## Homo sapiens Lysine-rich nucleolar protein 1 (KNOP1) [Q1ED39] (entries 1 to 246 of 493)

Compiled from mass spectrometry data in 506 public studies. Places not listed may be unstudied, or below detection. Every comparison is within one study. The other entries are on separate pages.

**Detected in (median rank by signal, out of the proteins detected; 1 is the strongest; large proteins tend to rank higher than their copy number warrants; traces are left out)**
naive pluripotent stem cells | no. 560 of 4300 (1 study)
SKOV3-IP1 cells | no. 870 of 6300 (1 study)
K029A cells | no. 900 of 6600 (1 study)
embryonic stem cells | no. 1100 of 7100 (6 studies, 690 to 1700)
Flp-In T-REx 293 cells | no. 1200 of 8300 (1 study)
MEL202 R625G-DEG cells | no. 1300 of 7900 (1 study)
RC-K8 cells | no. 1300 of 7800 (1 study)
SK-MEL-28 cells | no. 1600 of 11000 (1 study)
BeWo b30 cells | no. 1000 of 4000 (1 study)
colon goblet cells | no. 1400 of 6800 (1 study)
JJN-3 cells | no. 1600 of 8400 (1 study)
pluripotent stem cells | no. 1300 of 5600 (1 study)
MCF7 and T47D cells | no. 1600 of 7400 (1 study)
stem cell-derived cerebral organoids | no. 1400 of 5600 (1 study)
HaCaT cells (Homo sapiens with Human alphaherpesvirus 1) | no. 1400 of 5800 (1 study)
KYSE-270 cells | no. 1700 of 8300 (1 study)
IMR-90 cells | no. 1700 of 7500 (1 study)
induced pluripotent stem cells | no. 1600 of 7300 (18 studies, middle half 1400 to 2000)
293T cells | no. 1800 of 7600 (1 study)
293T cells (Homo sapiens with Severe acute respiratory syndrome coronavirus 2) | no. 1800 of 7600 (1 study)
NCI-H929 cells | no. 2000 of 8500 (1 study)
HCCLM3 cells | no. 1700 of 5800 (1 study)
NT2-D1 cells | no. 1500 of 4800 (1 study)
Huh7 cells (Homo sapiens with Severe acute respiratory syndrome coronavirus 2) | no. 1900 of 7600 (1 study)
embryoid bodies | no. 1900 of 7200 (1 study)
neural stem cells | no. 2000 of 8400 (2 studies, 1300 to 2800)
OMM2.3 cells | no. 1300 of 3300 (1 study)
NALM-6 cells | no. 2000 of 8100 (1 study)
urothelial cells (Homo sapiens with BK polyomavirus) | no. 2000 of 7500 (1 study)
kidney tubules | no. 1600 of 5000 (1 study)
urothelial cells | no. 2000 of 7500 (1 study)
Huh7 cells (Homo sapiens with MERS coronavirus) | no. 2000 of 6900 (1 study)
cancer cell lines | no. 2000 of 6900 (2 studies, 850 to 3200)
iPSC-derived cardiac cells | no. 2000 of 6800 (1 study)
transplanted colon organoids | no. 2000 of 6700 (1 study)
LS180 cells | no. 2500 of 11000 (1 study)
1321N1 cells | no. 2500 of 11000 (1 study)
HEK293T cells (Homo sapiens with Severe acute respiratory syndrome coronavirus 2) | no. 1800 of 5200 (1 study)
cultured breast cell line | no. 2100 of 6900 (1 study)
trophectoderm-like cells | no. 2300 of 8600 (1 study)
D283 Med cells | no. 2500 of 9600 (1 study)
BT-20 cells | no. 2300 of 8100 (1 study)
iPSC-derived neurons | no. 2000 of 6300 (2 studies, 1300 to 2700)
KBM-7 cells | no. 2200 of 7500 (1 study)
H9 embryonic stem cells | no. 1700 of 4600 (1 study)
MD55A3 cells | no. 2300 of 7700 (1 study)
HFFF-TERT fibroblasts (Homo sapiens with Human betaherpesvirus 5) | no. 2200 of 7000 (2 studies, 2100 to 2200)
tumor pericytes | no. 1900 of 5600 (1 study)
NCI-H1568 cells | no. 2200 of 7200 (1 study)
A549 cells (Homo sapiens with Simian adenovirus Y25 with Severe acute respiratory syndrome coronavirus 2) | no. 2100 of 6400 (1 study)
Calu-3 cells (Homo sapiens with Severe acute respiratory syndrome coronavirus 2) | no. 2300 of 7400 (3 studies, 2000 to 3100)
HaCaT cells | no. 2400 of 8400 (3 studies, 1400 to 4200)
SU.86.86 cells | no. 2400 of 7900 (1 study)
Calu-3 cells | no. 2300 of 7400 (2 studies, 1700 to 3000)
T-REx-293 cells | no. 2300 of 7100 (2 studies, 2100 to 2400)
SK-N-BE(2) cells (Homo sapiens with Human alphaherpesvirus 3) | no. 2000 of 5600 (1 study)
Flp-In 293 cells | no. 2400 of 7700 (1 study)
1BR3-hTERT cells | no. 2400 of 7400 (1 study)
IGROV1 cells | no. 2000 of 5200 (1 study)
RD cells (Homo sapiens with Enterovirus A71) | no. 1400 of 2600 (1 study)
OCI-Ly1 cells | no. 2500 of 7900 (1 study)
NLF cells | no. 1700 of 3600 (1 study)
LNCaP AI cells | no. 2300 of 6700 (1 study)
MO3.13 cells | no. 1200 of 1700 (1 study)
NBL-S cells | no. 1800 of 3900 (1 study)
hESC-derived organoids | no. 2500 of 7200 (1 study)
colon organoids | no. 2500 of 7500 (1 study)
mammary xenograft tumor (Homo sapiens with Mus musculus) | no. 2700 of 8100 (1 study)
HT-1080 cells | no. 2700 of 8500 (2 studies, 2500 to 3000)
ChiPS4 cells | no. 1800 of 3900 (1 study)
T-ALL cells | no. 2600 of 7500 (1 study)
451Lu cells | no. 1900 of 4000 (1 study)
HL-60 cells | no. 2300 of 5700 (3 studies, 1900 to 3600)
MDA-MB-468 cells | no. 2900 of 8800 (2 studies, 2800 to 3000)
A549-ACE2 cells | no. 2300 of 5700 (3 studies, 1900 to 2400)
SF188 cells | no. 1600 of 2800 (1 study)
TIG-3 cells | no. 2500 of 6700 (1 study)
A549-ACE2 cells (Homo sapiens with Severe acute respiratory syndrome coronavirus 2) | no. 2300 of 5700 (3 studies, 1900 to 2400)
HEK293 Flp-In cells | no. 2800 of 8400 (1 study)
HFFF2 cells (Homo sapiens with Human betaherpesvirus 5) | no. 2600 of 6800 (1 study)
A549 cells (Homo sapiens with Human adenovirus C serotype 5) | no. 2300 of 5600 (1 study)
Merkel cell carcinoma xenograft tumor (Homo sapiens with Mus musculus) | no. 3200 of 11000 (1 study)
HAP1 cells | no. 2600 of 7100 (11 studies, middle half 1700 to 3100)
AMO-1 cells | no. 2300 of 5300 (1 study)
HEK293 cells | no. 2600 of 7100 (28 studies, middle half 2000 to 3000)
iPSC-derived cardiomyocyte differentiation culture | no. 2100 of 4400 (1 study)
T2 cells | no. 2200 of 4700 (1 study)
iPS cells | no. 1800 of 3400 (5 studies, 880 to 2300)
AML cells | no. 2500 of 6200 (2 studies, 2300 to 2600)
MFM223 and MDA-MB-231 cells | no. 2600 of 6900 (1 study)
renal proximal tubular epithelial cells (Homo sapiens with BK polyomavirus) | no. 2700 of 7500 (1 study)
N/TERT-1 keratinocytes | no. 2600 of 6900 (1 study)
SW1990 cells | no. 2700 of 7000 (1 study)
lymphoma cell lines | no. 3100 of 9100 (1 study)
Kasumi-1 cells | no. 1800 of 3000 (1 study)
A549-ACE2 cells (Homo sapiens with Severe acute respiratory syndrome-related coronavirus) | no. 2400 of 5700 (1 study)
PANC-1 cells | no. 2700 of 7200 (4 studies, 1300 to 4400)
SNU-423 cells | no. 2600 of 6600 (1 study)
gastric cancer cell lines | no. 2800 of 7500 (1 study)
Caco-2 cells (Homo sapiens with Severe acute respiratory syndrome coronavirus 2) | no. 2400 of 5200 (3 studies, 2200 to 3200)
renal proximal tubular epithelial cells | no. 2800 of 7500 (1 study)
A431 cells | no. 2900 of 8000 (2 studies, 2400 to 3500)
A549-hACE2 cells (Homo sapiens with Severe acute respiratory syndrome coronavirus 2) | no. 2700 of 6700 (1 study)
K562 cells | no. 2700 of 6900 (17 studies, middle half 2500 to 4000)
KCNR cells | no. 3100 of 8700 (1 study)
giant cell tumor of bone cells | no. 2800 of 7000 (1 study)
SH-SY5Y cells | no. 2900 of 7500 (12 studies, middle half 2200 to 3200)
Expi293F cells | no. 1900 of 3400 (1 study)
neural progenitor cells | no. 2800 of 7300 (3 studies, 2400 to 2800)
OE33 cells | no. 2200 of 4600 (2 studies, 1300 to 3200)
Huh7 cells (Homo sapiens with SARS coronavirus) | no. 2700 of 6500 (1 study)
breast tumor | no. 2300 of 4600 (1 study)
SK-BR-3 cells | no. 2500 of 5700 (2 studies, 1600 to 3400)
RKO cells | no. 2800 of 7000 (5 studies, 1800 to 4700)
skeletal muscle fibers | no. 1900 of 3200 (1 study)
MAST109 cells | no. 3200 of 8700 (1 study)
cultured cancer cells | no. 3100 of 8300 (1 study)
hTERT RPE-1 cells | no. 3000 of 7800 (2 studies, 1100 to 4900)
HEK293T cells | no. 2600 of 5800 (29 studies, middle half 1800 to 3000)
neuroblastoma cells | no. 2100 of 3800 (1 study)
Caco-2 cells | no. 2900 of 7100 (2 studies, 2200 to 3600)
PLB-985 cells | no. 2700 of 5900 (1 study)
NB1 cells | no. 3200 of 8300 (2 studies, 2500 to 3800)
fibroblasts (Homo sapiens with human cytomegalovirus) | no. 2800 of 6600 (1 study)
OCI-AML2 cells | no. 2500 of 5200 (2 studies, 1900 to 3200)
A549 cells | no. 2800 of 6700 (20 studies, middle half 2100 to 3600)
Hep3B2.1-7 cells | no. 2800 of 6600 (1 study)
Huh7 cells | no. 3000 of 7500 (8 studies, middle half 2400 to 4000)
MCF-7 cells | no. 2900 of 6900 (15 studies, middle half 2000 to 3600)
fibroblasts (Homo sapiens with Murine respirovirus) | no. 3000 of 7300 (1 study)
QH cells | no. 2100 of 3500 (1 study)
LM3 cells | no. 2600 of 5300 (1 study)
HepG2 cells | no. 3000 of 7000 (16 studies, middle half 2300 to 3400)
A549-hACE2 cells | no. 2900 of 6700 (1 study)
SK-N-BE(2) cells | no. 2900 of 6600 (2 studies, 1700 to 4100)
lentoid bodies | no. 3300 of 8700 (1 study)
A549 cells (Homo sapiens with Influenza A virus) | no. 3000 of 7100 (4 studies, 1900 to 4600)
SK-N-BE(2)-C cells | no. 2500 of 4700 (1 study)
BE(2)-C cells | no. 3100 of 7400 (1 study)
PSN1 cells | no. 3400 of 8900 (1 study)
22Rv1 cells | no. 2600 of 5000 (4 studies, 1500 to 3200)
hematopoietic stem cells | no. 2200 of 3500 (1 study)
LP-1 cells | no. 3300 of 8100 (1 study)
AsPC-1 cells | no. 3000 of 6700 (1 study)
induced neurons | no. 3300 of 7800 (2 studies, 2600 to 3900)
A549 cells (Homo sapiens with Severe acute respiratory syndrome coronavirus 2) | no. 2900 of 6000 (2 studies, 2300 to 3400)
Mast97 cells | no. 3400 of 8700 (1 study)
Jurkat cells | no. 3200 of 7500 (7 studies, 2200 to 4300)
imBMEP-A cells | no. 2200 of 3500 (1 study)
A2780 cells | no. 3200 of 7300 (3 studies, 2700 to 3900)
RPMI-8226 cells | no. 2900 of 6200 (2 studies, 2500 to 3400)
U937 cells | no. 2800 of 5400 (4 studies, 2500 to 3300)
RS4;11 cells | no. 2900 of 5800 (1 study)
KG-1 cells | no. 3000 of 6000 (1 study)
SD-1 cells | no. 2900 of 5700 (1 study)
LNCaP cells | no. 3100 of 6300 (5 studies, 2200 to 3800)
fibroblasts (Homo sapiens with Human betaherpesvirus 5) | no. 3200 of 6900 (1 study)
A375 cells | no. 3100 of 6200 (9 studies, middle half 2600 to 3700)
bone marrow mesenchymal stem cells | no. 3300 of 7100 (1 study)
CD4+ T cells | no. 3400 of 7700 (2 studies, 2100 to 4800)
osteosarcoma cells | no. 3300 of 7100 (1 study)
LS1034 cells | no. 3500 of 7900 (1 study)
PL-21 cells | no. 3000 of 5700 (1 study)
MCF10A cells | no. 3300 of 7200 (5 studies, 3000 to 4300)
OMM2.5 cells | no. 2300 of 3400 (1 study)
KG-1a cells | no. 3100 of 6000 (1 study)
A549 cells (Homo sapiens with Influenza B virus) | no. 2900 of 5300 (1 study)
DLD-1 cells | no. 3000 of 5600 (6 studies, 1700 to 3800)
LS174T cells | no. 3100 of 6000 (1 study)
H460 cells | no. 2700 of 4800 (2 studies, 1700 to 3800)
JeKo-1 cells | no. 3000 of 5500 (1 study)
JHOC-5 cells | no. 3300 of 6900 (2 studies, 3100 to 3500)
pancreatic cancer cells | no. 3200 of 6300 (3 studies, 2300 to 3200)
colon cancer cells | no. 3200 of 6100 (1 study)
OPM-2 cells | no. 3700 of 8100 (1 study)
Ramos cells | no. 3400 of 6700 (2 studies, 2800 to 3900)
SNU-C5 cells (Homo sapiens with Escherichia coli) | no. 4000 of 9100 (1 study)
SK-MEL-147 cells | no. 3700 of 8000 (1 study)
stem cell-derived islets | no. 2900 of 4700 (1 study)
ES-2 cells | no. 2900 of 4800 (1 study)
SEM cells | no. 3800 of 8100 (1 study)
HCT116 cells | no. 3400 of 6700 (12 studies, middle half 3100 to 3700)
A375R cells | no. 3200 of 5600 (1 study)
iPSC-derived myoblasts | no. 3200 of 5700 (1 study)
LM2 cells | no. 3600 of 7400 (1 study)
BT-474 cells | no. 3700 of 7700 (2 studies)
H441 cells | no. 3700 of 7700 (2 studies, 3200 to 4300)
SUM159PT cells | no. 3300 of 6000 (4 studies, 2400 to 3400)
T cells | no. 2800 of 4400 (1 study)
telencephalic organoids | no. 3200 of 5900 (1 study)
OCI-AML5 cells | no. 3300 of 5900 (1 study)
EOL-1 cells | no. 3300 of 5900 (1 study)
UT-7 cells | no. 3300 of 5900 (1 study)
HT-29 cells | no. 3700 of 7500 (5 studies, 1400 to 5200)
GP2d cells | no. 3400 of 6200 (1 study)
SKM-1 cells | no. 3300 of 6000 (1 study)
RCC4 cells | no. 3400 of 6300 (1 study)
mesenchymal stem cells | no. 3600 of 6900 (2 studies, 2000 to 5200)
HMy2.C1R cells | no. 3800 of 7700 (1 study)
MM6 cells | no. 3400 of 5900 (1 study)
SNU-C5 cells | no. 3900 of 8000 (1 study)
germinal vesicle oocytes | no. 3400 of 6000 (1 study)
THP-1 cells | no. 3400 of 6100 (8 studies, middle half 3000 to 3900)
A-498 cells | no. 3800 of 7400 (1 study)
T47D cells | no. 3400 of 5900 (3 studies, 3100 to 3500)
NIH:OVCAR-3 cells | no. 3100 of 4900 (1 study)
iPSC-derived neuronal cells | no. 3900 of 7600 (1 study)
fibroblasts | no. 3800 of 7300 (3 studies, 3200 to 3900)
Ewing sarcoma xenograft tumors (Homo sapiens with Mus musculus) | no. 3300 of 5600 (1 study)
BLM cells | no. 3900 of 7700 (1 study)
MV4-11 cells | no. 3900 of 7700 (2 studies, 3500 to 4400)
SW620 cells | no. 3700 of 6800 (3 studies, 3500 to 3800)
luminal progenitor cells | no. 3500 of 5800 (1 study)
OECM-1 cells | no. 3700 of 6700 (1 study)
SIG-M5 cells | no. 3500 of 5800 (1 study)
OCI-AML3 cells | no. 3500 of 6000 (1 study)
TT cells | no. 4100 of 8100 (1 study)
VL-17A cells | no. 3600 of 6100 (1 study)
MDA-MB-231 cells | no. 3800 of 6800 (10 studies, middle half 3200 to 4500)
VCaP cells | no. 3900 of 7100 (1 study)
MM.1S cells | no. 3800 of 6800 (5 studies, 1700 to 4600)
HFFF2 cells | no. 3800 of 6700 (1 study)
NB4 cells | no. 3600 of 6000 (1 study)
PEO1 cells | no. 3700 of 6300 (1 study)
kidney tubular epithelial cells | no. 4400 of 9200 (1 study)
SK-MEL-2 cells | no. 3800 of 6600 (1 study)
U2OS cells | no. 3900 of 7000 (10 studies, middle half 3000 to 4400)
NCI-H1975 cells | no. 4200 of 7900 (1 study)
HPAC cells | no. 3700 of 6100 (1 study)
cerebral organoids | no. 4000 of 7200 (4 studies, 3600 to 4700)
U-87 MG cells | no. 4200 of 7900 (2 studies, 2900 to 5400)
HEL92.1.7 cells | no. 3600 of 5800 (1 study)
KMS-34 cells | no. 3200 of 4700 (1 study)
WM239A cells | no. 4000 of 7200 (1 study)
OVCAR-3 cells | no. 4400 of 8700 (2 studies, 4000 to 4800)
blastocyst | no. 3600 of 5800 (1 study)
SK-N-SH cells (Homo sapiens with Severe acute respiratory syndrome coronavirus 2) | no. 3200 of 4600 (1 study)
low-grade serous ovarian carcinoma cell lines | no. 3500 of 5500 (1 study)
MIA PaCa-2 cells | no. 3800 of 6500 (6 studies, 2700 to 4800)
bladder cancer cell lines | no. 3300 of 4900 (1 study)
double-positive cells | no. 3600 of 5800 (1 study)
SW480 cells | no. 4200 of 7400 (6 studies, 3300 to 5400)
liver sinusoidal endothelial cells | no. 4000 of 6800 (1 study)
OV231 cells | no. 4100 of 7200 (1 study)
HUVEC-CS cells | no. 3700 of 5900 (1 study)
HUVEC | no. 4300 of 7900 (2 studies, 4200 to 4400)